**Mus musculus Rpl7a (Large ribosomal subunit protein eL8) [P12970] (entries 1 to 204 of 613)**

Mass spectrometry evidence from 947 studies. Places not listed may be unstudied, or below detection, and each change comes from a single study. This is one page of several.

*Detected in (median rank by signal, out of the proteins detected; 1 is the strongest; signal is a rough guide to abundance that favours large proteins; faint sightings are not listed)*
- bone marrow inflammatory monocytes  no. 13 of 6700 (1 study)
- small cell lung cancer cells  no. 35 of 5700 (1 study)
- CGR8 cells  no. 38 of 6000 (1 study)
- Pfa1 cells  no. 35 of 4100 (1 study)
- J774A.1 cells  no. 35 of 3200 (2 studies, 15 to 55)
- RAW264.7 cells (Mus musculus with Streptococcus suis)  no. 37 of 2800 (1 study)
- preCFU-E bone marrow progenitors  no. 49 of 4400 (1 study)
- anterior presomitic mesoderm  no. 64 of 7500 (1 study)
- MEF cells  no. 55 of 5100 (1 study)
- somites  no. 68 of 7500 (1 study)
- posterior presomitic mesoderm  no. 68 of 7400 (1 study)
- head  no. 63 of 5800 (1 study)
- neuroblastoma tumor  no. 80 of 8200 (2 studies, 78 to 82)
- embryonic stem cells  no. 62 of 4900 (26 studies, middle half 47 to 95)
- CT26 cells  no. 41 of 2100 (1 study)
- intestinal organoids  no. 61 of 4600 (3 studies, 39 to 180)
- lung adenocarcinoma cells  no. 68 of 5500 (1 study)
- mammary xenograft tumor (Homo sapiens with Mus musculus)  no. 83 of 8100 (1 study)
- cytotoxic T cells  no. 79 of 6600 (5 studies, 63 to 87)
- LM3 cells  no. 74 of 5800 (1 study)
- lineage-negative bone marrow cells  no. 62 of 4000 (1 study)
- T-cell blasts  no. 65 of 4100 (1 study)
- BMA3.1A7 cells  no. 76 of 5500 (1 study)
- immortalized bone marrow-derived macrophages  no. 71 of 4400 (5 studies, 57 to 120)
- primary myoblasts  no. 78 of 5000 (2 studies, 73 to 83)
- BV-2 cells  no. 86 of 6000 (5 studies, 56 to 99)
- pluripotent stem cells  no. 94 of 7000 (1 study)
- CD8+ T cells  no. 91 of 6500 (15 studies, middle half 54 to 100)
- pancreatic cancer organoids  no. 81 of 5100 (1 study)
- peritoneal macrophages  no. 94 of 6800 (1 study)
- preMegE bone marrow progenitors  no. 77 of 4200 (1 study)
- inhibitory forebrain neurons  no. 75 of 3800 (1 study)
- cultured microglia  no. 100 of 7000 (1 study)
- kidney medullary cells  no. 81 of 4200 (1 study)
- hepatoma cells  no. 120 of 8600 (1 study)
- bone marrow monocytes  no. 81 of 4100 (1 study)
- IMG microglial cells  no. 110 of 7700 (2 studies, 83 to 140)
- Ba/F3 cells  no. 91 of 4900 (3 studies, 79 to 99)
- reticulocytes  no. 58 of 2000 (1 study)
- marginal zone B cells  no. 91 of 4900 (1 study)
- naive CD8+ T cells  no. 90 of 4700 (2 studies, 78 to 100)
- splenic marginal zone B cells  no. 92 of 4900 (1 study)
- mIMCD-3 cells  no. 94 of 5100 (2 studies, 83 to 100)
- cancer-associated fibroblasts  no. 98 of 5500 (1 study)
- blood progenitor cells  no. 120 of 8300 (1 study)
- thymus  no. 120 of 7800 (3 studies, 110 to 130)
- fetal liver HSPCs  no. 82 of 3800 (1 study)
- gastruloids  no. 95 of 5000 (1 study)
- activated B cells  no. 120 of 7800 (2 studies, 78 to 160)
- J774A.1 cells (Mus musculus with Mycobacterium smegmatis)  no. 28 of 430 (1 study)
- MutuDC cells  no. 110 of 6400 (1 study)
- tenocytes  no. 110 of 6200 (1 study)
- osteoclasts  no. 80 of 3400 (1 study)
- leukemia stem cells  no. 110 of 6100 (2 studies, 33 to 180)
- spinal cord macrophages  no. 130 of 8400 (1 study)
- CLU177 cells  no. 90 of 4100 (1 study)
- intestinal crypts  no. 88 of 3800 (2 studies, 40 to 140)
- mammary tumor cells  no. 76 of 2800 (2 studies, 72 to 81)
- lung tumor-derived cells  no. 62 of 1800 (1 study)
- EpH4 cells  no. 63 of 1800 (1 study)
- natural killer cells  no. 100 of 4600 (2 studies, 54 to 150)
- Paneth cells  no. 100 of 4600 (1 study)
- fibroblasts  no. 120 of 6400 (2 studies, 70 to 180)
- splenic red pulp macrophages  no. 120 of 6400 (1 study)
- retinal progenitor cells  no. 110 of 4700 (1 study)
- mini-oocytes  no. 120 of 6000 (1 study)
- cardiac outflow tract  no. 120 of 6200 (1 study)
- embryonic fibroblasts  no. 110 of 4800 (26 studies, middle half 77 to 190)
- mast cells  no. 130 of 6600 (1 study)
- Neuro-2a cells  no. 120 of 5200 (4 studies, 39 to 160)
- γδT17 cells  no. 130 of 6100 (1 study)
- Paneth cells (Mus musculus with Salmonella enterica)  no. 110 of 4600 (1 study)
- hematopoietic progenitor cells  no. 140 of 6600 (1 study)
- Hoxb8 progenitor cells  no. 120 of 4800 (1 study)
- peritoneal exudate cells  no. 120 of 4700 (1 study)
- abscess interface (Mus musculus with Staphylococcus aureus)  no. 80 of 2200 (1 study)
- RAW264.7 cells  no. 110 of 3800 (6 studies, 67 to 1800)
- spermatogonia  no. 130 of 5900 (2 studies, 100 to 160)
- liver-recruited macrophages  no. 120 of 4600 (1 study)
- spinal cord stem cell cultures  no. 120 of 4900 (1 study)
- C2C12 cells  no. 140 of 6100 (2 studies, 88 to 180)
- bone marrow pro/pre-B cells  no. 110 of 4200 (1 study)
- spermatocytes  no. 150 of 7000 (1 study)
- Y1 cells  no. 100 of 3400 (1 study)
- NIH-3T3 cells  no. 120 of 4100 (10 studies, middle half 86 to 190)
- kidney abscess (Mus musculus with Staphylococcus aureus)  no. 85 of 2100 (1 study)
- TtT/GF cells  no. 83 of 2000 (1 study)
- Pfa1 embryonic fibroblasts  no. 82 of 1900 (1 study)
- immortalized macrophages  no. 110 of 3400 (2 studies, 90 to 130)
- pancreas  no. 120 of 4000 (4 studies, 29 to 210)
- colon (Mus musculus with Citrobacter rodentium)  no. 130 of 4700 (1 study)
- blastocyst  no. 120 of 4200 (5 studies, 27 to 700)
- macrophages  no. 140 of 5500 (2 studies, 120 to 170)
- embryo  no. 140 of 5400 (2 studies, 47 to 240)
- LSK hematopoietic stem and progenitor cells  no. 76 of 1500 (1 study)
- prostate  no. 110 of 3100 (2 studies, 100 to 110)
- lymph node fibroblastic reticular cells  no. 100 of 2800 (1 study)
- tail tendon  no. 95 of 2300 (1 study)
- B16-F10 cells  no. 170 of 7400 (1 study)
- embryo head  no. 170 of 7400 (1 study)
- KP-1 cells  no. 120 of 3600 (1 study)
- bone marrow  no. 110 of 2600 (5 studies, 67 to 210)
- pancreatic epithelial cells  no. 150 of 5400 (1 study)
- neural progenitor cells  no. 100 of 2400 (3 studies, 98 to 100)
- pancreatic cancer cells  no. 180 of 7100 (1 study)
- paw skin  no. 170 of 6900 (2 studies, 140 to 210)
- colon crypt stem cells  no. 84 of 1600 (1 study)
- glomerular endothelial cells  no. 140 of 4000 (1 study)
- Hepa 1-6 cells  no. 170 of 6100 (2 studies, 150 to 190)
- Th17 cells  no. 150 of 4600 (2 studies, 70 to 230)
- AML cells  no. 160 of 5600 (1 study)
- primary neurons  no. 160 of 5000 (2 studies, 96 to 220)
- pancreatic islets  no. 160 of 5500 (7 studies, 77 to 360)
- preosteoclasts  no. 170 of 5600 (1 study)
- CD4+ T cells  no. 180 of 6100 (9 studies, middle half 170 to 270)
- dorsal root ganglion  no. 200 of 7900 (3 studies, 120 to 440)
- lens  no. 130 of 3100 (2 studies, 86 to 170)
- colon epithelium (Mus musculus with Citrobacter rodentium)  no. 180 of 6300 (1 study)
- muscle stem cells  no. 180 of 5900 (2 studies, 39 to 310)
- spleen  no. 180 of 6300 (12 studies, middle half 120 to 220)
- MPC3 cells  no. 120 of 2500 (1 study)
- Hoxb8-derived macrophages  no. 170 of 5100 (2 studies)
- lymph node T cells  no. 200 of 7000 (1 study)
- stomach  no. 220 of 7700 (3 studies, 200 to 240)
- C2C12 myoblasts  no. 100 of 1700 (1 study)
- 3T3-L1 adipocytes  no. 140 of 3000 (1 study)
- forebrain excitatory neurons  no. 170 of 4700 (1 study)
- kidney cortex  no. 110 of 1800 (1 study)
- Hoxb8-FL cells  no. 130 of 2600 (1 study)
- muscle satellite cells  no. 140 of 2700 (1 study)
- large intestine  no. 220 of 7300 (1 study)
- intestinal epithelial cells  no. 230 of 7300 (1 study)
- hippocampal neurons  no. 230 of 7300 (2 studies, 180 to 280)
- bone marrow-derived dendritic cells (Mus musculus with Murine coronavirus)  no. 140 of 2600 (1 study)
- small intestine epithelium  no. 180 of 4200 (2 studies, 71 to 290)
- submandibular gland  no. 170 of 3900 (1 study)
- colon absorptive progenitor cells  no. 110 of 1600 (1 study)
- pericytes  no. 200 of 5000 (1 study)
- mesangial cells  no. 170 of 3500 (1 study)
- peritoneal mast cells  no. 200 of 4700 (1 study)
- splenic CD4+ T cells  no. 120 of 1700 (1 study)
- AML12 cells  no. 180 of 4100 (3 studies, 160 to 210)
- back skin  no. 170 of 3600 (1 study)
- calvarial osteoblasts  no. 200 of 4800 (1 study)
- spleen B cells  no. 220 of 5900 (2 studies, 180 to 270)
- T cells  no. 210 of 5100 (4 studies, 77 to 450)
- colonic mucus  no. 120 of 1500 (1 study)
- bEnd.3 cells  no. 220 of 5300 (2 studies, 170 to 260)
- colon secretory progenitor cells  no. 100 of 1100 (1 study)
- reprogrammed hepatocytes  no. 190 of 3800 (1 study)
- RIL-175 cells  no. 130 of 1900 (1 study)
- spinal cord neural stem cells  no. 220 of 5400 (1 study)
- kidney tubules  no. 240 of 6100 (2 studies, 230 to 250)
- N9 microglia  no. 240 of 6300 (1 study)
- GT1-7 cells  no. 190 of 3700 (1 study)
- E0771 cells  no. 240 of 6000 (1 study)
- neural stem cells  no. 190 of 3600 (4 studies, 76 to 240)
- colon epithelial cells  no. 220 of 4700 (5 studies, 70 to 350)
- oocytes and preimplantation embryos  no. 160 of 2600 (1 study)
- forepaw  no. 190 of 3500 (1 study)
- intestinal crypt (Paneth cell-enriched)  no. 100 of 1000 (1 study)
- bone marrow-derived dendritic cells  no. 180 of 2900 (2 studies, 160 to 200)
- liver sinusoidal endothelial cells  no. 270 of 6500 (1 study)
- distal colon  no. 260 of 6000 (1 study)
- C2C12 myotubes  no. 200 of 3700 (4 studies, 130 to 440)
- induced regulatory T cells  no. 210 of 3800 (1 study)
- cecum  no. 220 of 4200 (1 study)
- cortical neurons  no. 240 of 4900 (9 studies, middle half 180 to 330)
- colon  no. 200 of 3300 (12 studies, middle half 190 to 270)
- cortical cultures (Mus musculus with Human alphaherpesvirus 1)  no. 220 of 4100 (1 study)
- pulmonary artery smooth muscle cells  no. 160 of 2200 (1 study)
- hematopoietic stem cells  no. 140 of 1500 (3 studies, 59 to 250)
- KPK cells  no. 220 of 3700 (1 study)
- gastric epithelial cells  no. 240 of 4400 (1 study)
- primary hepatocytes  no. 250 of 4900 (2 studies, 240 to 270)
- kidney glomerulus  no. 340 of 8800 (1 study)
- cardiac endothelial cells  no. 170 of 2100 (1 study)
- dentate gyrus  no. 220 of 3800 (2 studies, 140 to 310)
- LLC cells  no. 270 of 5500 (1 study)
- proximal colon  no. 280 of 5900 (1 study)
- MIN6 cells  no. 280 of 5600 (2 studies, 260 to 300)
- bone marrow-derived macrophages  no. 220 of 3600 (13 studies, middle half 200 to 280)
- MC3T3 cells  no. 81 of 480 (1 study)
- late 1-cell embryo  no. 270 of 5200 (2 studies, 220 to 320)
- small intestine  no. 290 of 6000 (2 studies, 190 to 390)
- ileum (Mus musculus with Schistosoma mansoni)  no. 120 of 1100 (1 study)
- cortical GFP-negative cells  no. 240 of 3900 (2 studies, 220 to 260)
- granulosa cells  no. 220 of 3200 (1 study)
- intestinal villus  no. 130 of 1000 (1 study)
- microglia  no. 300 of 5600 (10 studies, middle half 150 to 690)
- lung tumor  no. 280 of 5000 (2 studies, 240 to 320)
- glomeruli  no. 400 of 9700 (1 study)
- jejunum  no. 270 of 4500 (4 studies, 240 to 840)
- skin  no. 210 of 2600 (4 studies, 160 to 240)
- colon enterocytes  no. 160 of 1500 (1 study)
- naive CD4+ T cells  no. 250 of 3500 (4 studies, 140 to 670)
- cecal submucosal edema  no. 190 of 2100 (1 study)
- iKras PDAC cells  no. 300 of 5100 (1 study)
- glomerulus  no. 270 of 4200 (5 studies, 86 to 330)
- 8-cell embryo  no. 260 of 3900 (2 studies, 160 to 370)
- bone marrow-derived macrophages (Mus musculus with Mycobacterium avium)  no. 200 of 2100 (1 study)
- lens fiber cells  no. 210 of 2300 (1 study)
- neural retina  no. 350 of 6200 (2 studies)
- NCU10K cells  no. 270 of 3600 (1 study)